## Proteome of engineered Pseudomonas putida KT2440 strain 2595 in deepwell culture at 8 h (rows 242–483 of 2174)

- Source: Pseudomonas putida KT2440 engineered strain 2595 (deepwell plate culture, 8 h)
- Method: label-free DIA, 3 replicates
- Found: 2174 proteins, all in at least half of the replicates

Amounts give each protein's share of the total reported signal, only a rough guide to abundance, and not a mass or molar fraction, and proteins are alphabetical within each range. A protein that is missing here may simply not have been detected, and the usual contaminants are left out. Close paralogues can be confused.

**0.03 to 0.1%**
accA (Acetyl-coenzyme A carboxylase carboxyl transferase subunit alpha); accB (Acetyl-CoA carboxylase, biotin carboxyl carrier protein); accD (Acetyl-coenzyme A carboxylase carboxyl transferase subunit beta); aceA (Isocitrate lyase); ahpC (Alkyl hydroperoxide reductase, C subunit); algY (Alginate biosynthesis negative regulator, serine protease AlgY); argB (Acetylglutamate kinase); argC1 (N-acetyl-gamma-glutamyl-phosphate reductase 1); argD (Acetylornithine aminotransferase).
argH (Argininosuccinate lyase); aroF-1 (Phospho-2-dehydro-3-deoxyheptonate aldolase); atpC (ATP synthase epsilon chain); atpH (ATP synthase subunit delta); bamA (Outer membrane protein assembly factor BamA); bamB (Outer membrane protein assembly factor BamB); braC (Branched-chain amino acid ABC transporter, periplasmic amino acid-binding protein); carA (Carbamoyl phosphate synthase small chain); cbpA (Curved DNA-binding protein).
ccoO-1 (Cytochrome c oxidase, cbb3-type, subunit II); cheA (Histidine kinase); cheW (Purine-binding chemotaxis protein CheW); chrR (Quinone reductase); clpP (ATP-dependent Clp protease proteolytic subunit); coaD (Phosphopantetheine adenylyltransferase); cysB (Transcriptional regulator CysB); cysD (Sulfate adenylyltransferase subunit 2); cysK (Cysteine synthase).
cysS (Cysteine--tRNA ligase); dacA (D-alanyl-D-alanine carboxypeptidase); dapA (4-hydroxy-tetrahydrodipicolinate synthase); dapB (4-hydroxy-tetrahydrodipicolinate reductase); dapD (2,3,4,5-tetrahydropyridine-2,6-dicarboxylate N-succinyltransferase); dksA (RNA polymerase-binding transcription factor DksA); dnaJ (Chaperone protein DnaJ); dnaN (Beta sliding clamp); fabB (3-oxoacyl-(Acyl-carrier-protein) synthase I).
fabD (Malonyl CoA-acyl carrier protein transacylase); fabG (3-oxoacyl-(Acyl-carrier-protein) reductase); fadB1x (Enoyl-CoA hydratase/isomerase FadB1x); fbp (Fructose-1,6-bisphosphatase class 1); fklB-2 (Peptidyl-prolyl cis-trans isomerase); fleQ (Transcriptional regulator FleQ); fliS (Flagellar biosynthetis protein FliS); ftsA (Cell division protein ftsA); ftsH (ATP-dependent zinc metalloprotease FtsH).
fumC (Fumarate hydratase class II); fur (Transcriptional regulator Fur); galU (UTP--glucose-1-phosphate uridylyltransferase); gatA (Glutamyl-tRNA(Gln) amidotransferase subunit A); gatB (Aspartyl/glutamyl-tRNA(Asn/Gln) amidotransferase subunit B); gcd (Glucose dehydrogenase (Pyrroloquinoline-quinone)); gcvT-1 (Aminomethyltransferase); gdhA (Glutamate dehydrogenase); glcB (Malate synthase G).
glgB (1,4-alpha-glucan branching enzyme GlgB); glgX (Glycogen operon protein GlgX homolog); glk (Glucokinase); glmU (Bifunctional protein GlmU); glnS (Glutamine--tRNA ligase); gltD (Glutamate synthase, small subunit); gltX (Glutamate--tRNA ligase); glyQ (Glycine--tRNA ligase alpha subunit); gntP (Gluconate transporter).
gnuK (Gluconokinase); gpmI (2,3-bisphosphoglycerate-independent phosphoglycerate mutase); greA (Transcription elongation factor GreA); gyrB (DNA gyrase subunit B); hemB-1 (Delta-aminolevulinic acid dehydratase); hemL (Glutamate-1-semialdehyde 2,1-aminomutase); hemY (HemY protein); hflC (Protein HflC); hflK (HflK protein).
hisA (1-(5-phosphoribosyl)-5-[(5-phosphoribosylamino)methylideneamino] imidazole-4-carboxamide isomerase); hisD (Histidinol dehydrogenase); hisG (ATP phosphoribosyltransferase); hisS (Histidine--tRNA ligase); hisZ (ATP phosphoribosyltransferase regulatory subunit); hom (Homoserine dehydrogenase); hslO (33 kDa chaperonin); hupN (DNA-binding protein HU, form N); ilvN (Acetolactate synthase, small subunit).
iscS (Cysteine desulfurase IscS); ispB (Octylprenyl diphosphate synthase); ispG (4-hydroxy-3-methylbut-2-en-1-yl diphosphate synthase (flavodoxin)); lepA (Elongation factor 4); leuD (3-isopropylmalate dehydratase small subunit); lptE (LPS-assembly lipoprotein LptE); lpxC (UDP-3-O-acyl-N-acetylglucosamine deacetylase); lsfA (Antioxidant protein LsfA); map (Methionine aminopeptidase).
metF (Methylenetetrahydrofolate reductase); metG (Methionine--tRNA ligase); metY (O-acetylhomoserine sulfhydrylase); mexC (Multidrug efflux RND membrane fusion protein MexC); minD (Site-determining protein); mpl (UDP-N-acetylmuramate:L-alanyl-gamma-D-glutamyl-meso-diaminopimelate ligase); mqo1 (Probable malate:quinone oxidoreductase 1); mreB (Rod shape-determining protein MreB); murA (UDP-N-acetylglucosamine 1-carboxyvinyltransferase).
murE (UDP-N-acetylmuramoyl-L-alanyl-D-glutamate--2,6-diaminopimelate ligase); nadE (NH(3)-dependent NAD(+) synthetase); nuoB (NADH-quinone oxidoreductase subunit B); nuoF (NADH dehydrogenase I, F subunit); nusG (Transcription termination/antitermination protein NusG); ohr (Organic hydroperoxide resistance protein); ompH (Outer membrane protein OmpH); petA (Ubiquinol-cytochrome c reductase iron-sulfur subunit); petC (Ubiquinol--cytochrome c reductase, cytochrome c1).
pgk (Phosphoglycerate kinase); phaA (Poly(3-hydroxyalkanoate) polymerase 1); pheS (Phenylalanine--tRNA ligase alpha subunit); phoP (Transcriptional regulatory protein PhoP); pmbA (PmbA protein); ppa (Inorganic pyrophosphatase); ppiB (Peptidyl-prolyl cis-trans isomerase); ppk (Polyphosphate kinase); ppx (Exopolyphosphatase).
PP_0188 (Uroporphyrin-III C-methyltransferase, putative); PP_0227 (Cysteine ABC transporter, periplasmic cysteine-binding protein, putative); PP_0282 (Amino acid ABC transporter, periplasmic amino acid-binding protein); PP_0287 (AsmA domain-containing protein); PP_0368 (Acyl-CoA dehydrogenase, putative); PP_0395 (Type IV piliation protein); PP_0396 (UPF0229 protein PP_0396); PP_0564 (DUF2333 family protein); PP_0570 (Extracellular protein, putative).
PP_0680 (ATP-dependent protease, putative); PP_0753 (Lipoprotein, putative); PP_0763 (Medium-chain-fatty-acid CoA ligase); PP_0817 (Aminotransferase, class I); PP_0885 (Dipeptide ABC transporter, periplasmic peptide-binding protein); PP_0998 (DUF5064 domain-containing protein); PP_1014 (Aldose-ketose isomerase); PP_1081 (Glutaredoxin); PP_1131 (Outer membrane lipoprotein, putative).
PP_1238 (Lipoprotein, putative); PP_1291 (PhoH family protein); PP_1481 (Betaine aldehyde dehydrogenase, putative); PP_1588 (Aminotransferase, class I); PP_1661 (Dehydrogenase subunit, putative); PP_1726 (ABC transporter, periplasmic binding protein); PP_1770 (3-phosphoshikimate 1-carboxyvinyltransferase); PP_1776 (Mannose-6-phosphate isomerase/mannose-1-phosphate guanylyltransferase); PP_1780 (Mannosyltransferase, putative).
PP_1787 (Tetratricopeptide repeat protein); PP_1893 (Acyl-CoA dehydrogenase, putative); PP_1993 (Motility protein fimV); PP_2006 (Protein OrfX2/OrfX3/P47 domain-containing protein); PP_2084 (Putative 4-hydroxy-4-methyl-2-oxoglutarate aldolase); PP_2131 (ABC transporter, ATP-binding protein); PP_2132 (Universal stress protein); PP_2161 (Chromosome partitioning protein ParA); PP_2233 (Hydrolase, isochorismatase family).
PP_2292 (Uncharacterized protein); PP_2304 (Peptidylprolyl isomerase); PP_2396 (DUF4174 domain-containing protein); PP_3095 (Chaperone-associated ATPase, putative); PP_3099 (Uricase/urate oxidase); PP_3106 (Uncharacterized protein); PP_3611 (Uncharacterized protein); PP_3638 (Acyl-CoA dehydrogenase, putative); PP_3662 (Decarboxylase family protein).
PP_3754 (Beta-ketothiolase); PP_3761 (Sensor histidine kinase/response regulator); PP_3781 (Oxygen-independent Coproporphyrinogen III oxidase family protein); PP_3785 (Uncharacterized protein); PP_3904 (Uncharacterized protein); PP_4178 (Dienelactone hydrolase family protein); PP_4203 (Electron transfer flavoprotein-ubiquinone oxidoreductase, putative); PP_4448 (Helicase HerA central domain-containing protein); PP_4486 (Basic amino acid ABC transporter, periplasmic basic amino acid-binding protein).
PP_4506 (Nitroreductase family protein); PP_4570 (Aspartyl/asparaginy/proline hydroxylase domain-containing protein); PP_4636 (Beta-ketothiolase); PP_4684 (Aminoglycoside phosphotransferase domain-containing protein); PP_4870 (Azurin); PP_4944 (Carbamoyltransferase, NodU family); PP_4981 (UPF0312 protein PP_4981); PP_5008 (Polyhydroxyalkanoate granule-associated protein GA1); PP_5024 (Amino acid ABC transporter, periplasmic amino acid-binding protein).
PP_5058 (Carboxyl-terminal protease); PP_5118 (Thiosulfate sulfurtransferase, putative); PP_5156 (DUF4399 domain-containing protein); PP_5206 (Membrane fusion protein); PP_5234 (Nitrogen regulatory protein P-II); PP_5267 (Cytochrome c5); PP_5278 (Aldehyde dehydrogenase family protein); PP_5365 (Cyclopropane-fatty-acyl-phospholipid synthase, putative); PP_5392 (Beta-propeller fold lactonase family protein).
PP_5395 (N(4)-bis(aminopropyl)spermidine synthase C-terminal domain-containing protein); prc (Tail-specific protease prc); proA (Gamma-glutamyl phosphate reductase); prpB (2-methylisocitrate lyase); ptsP (Phosphoenolpyruvate-protein phosphotransferase PtsP); purD (Phosphoribosylamine--glycine ligase); purF (Amidophosphoribosyltransferase); purM (Phosphoribosylformylglycinamidine cyclo-ligase); purT (Formate-dependent phosphoribosylglycinamide formyltransferase).
pyrB (Aspartate carbamoyltransferase catalytic subunit); pyrF (Orotidine 5'-phosphate decarboxylase); pyrH (Uridylate kinase); qor-1 (Quinone oxidoreductase); rapA (RNA polymerase-associated protein RapA); rdgC (Recombination-associated protein RdgC); recA (Protein RecA); relA (GTP pyrophosphokinase); rhlE (ATP-dependent RNA helicase RhlE).
ribH (6,7-dimethyl-8-ribityllumazine synthase); rmlA (Glucose-1-phosphate thymidylyltransferase); rmlB (dTDP-glucose 4,6-dehydratase); rpe (Ribulose-phosphate 3-epimerase); rpmA (Large ribosomal subunit protein bL27); rpmD (Large ribosomal subunit protein uL30); rpmE (Large ribosomal subunit protein bL31); rpmF (Large ribosomal subunit protein bL32); rpmG (Large ribosomal subunit protein bL33).
rpoS (RNA polymerase sigma factor RpoS); rpsO (Small ribosomal subunit protein uS15); rpsT (Small ribosomal subunit protein bS20); secD (Protein translocase subunit SecD); secY (Protein translocase subunit SecY); selA (L-seryl-tRNA(Sec) selenium transferase); serB (Phosphoserine phosphatase); serC (Phosphoserine aminotransferase); serS (Serine--tRNA ligase).
ssb (Single-stranded DNA-binding protein); sthA (Soluble pyridine nucleotide transhydrogenase); suhB (Extragenic suppressor protein SuhB); surA (Chaperone SurA); tal (Transaldolase); tolB (Tol-Pal system protein TolB); topA (DNA topoisomerase 1); trpG (Anthranilate synthase, component II); trpS (Tryptophan--tRNA ligase).
trxB (Thioredoxin reductase); ttg2D (Toluene-tolerance protein); tyrB-2 (Aromatic-amino-acid aminotransferase); tyrS (Tyrosine--tRNA ligase); ubiE (Ubiquinone/menaquinone biosynthesis C-methyltransferase UbiE); vacB (Ribonuclease R); ychF (Ribosome-binding ATPase YchF); zipA (Cell division protein ZipA).